**FUN14 domain-containing protein 2 (FUNDC2) in Sus scrofa**

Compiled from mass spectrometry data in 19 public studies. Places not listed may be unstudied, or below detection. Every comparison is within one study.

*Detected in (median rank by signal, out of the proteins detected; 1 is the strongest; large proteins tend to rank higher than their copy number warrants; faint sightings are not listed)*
* sperm — rank 160 of 1700 (1 study)
* sperm — rank 220 of 1500 (2 studies, 190 to 250)
* longissimus dorsi muscle — rank 820 of 5100 (1 study)
* fermented sausage (Sus scrofa with Lactococcus lactis) — rank 540 of 1900 (1 study)
* stomach fundus — rank 650 of 2400 (1 study)
* right atrium — rank 950 of 5200 (1 study)
* left ventricle — rank 940 of 5000 (1 study)
* left atrium — rank 1000 of 5200 (1 study)
* skeletal muscle — rank 810 of 3000 (1 study)
* right ventricle — rank 1100 of 5000 (1 study)
* heart left ventricle — rank 1200 of 3500 (1 study)
* distal colon — rank 1300 of 3200 (1 study)
* proximal colon — rank 1500 of 3500 (1 study)
* liver — rank 1900 of 5600 (1 study)
* anterior pituitary cells — rank 2200 of 6400 (1 study)
* kidney — rank 2000 of 3300 (1 study)
* lung — rank 2900 of 6100 (1 study)
* lung — rank 2700 of 4600 (1 study)
* pancreatic ductal organoids — rank 3800 of 8300 (1 study)
* pituitary gland — rank 3400 of 6400 (1 study)
* cerebral cortex — rank 3200 of 4600 (1 study)
* caudate nucleus — rank 3400 of 5100 (1 study)
* pancreas — rank 4000 of 6000 (1 study)

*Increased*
* backfat of Ningxiang barrow pigs | 240 days vs 60 days of age | 1.3x (n=3)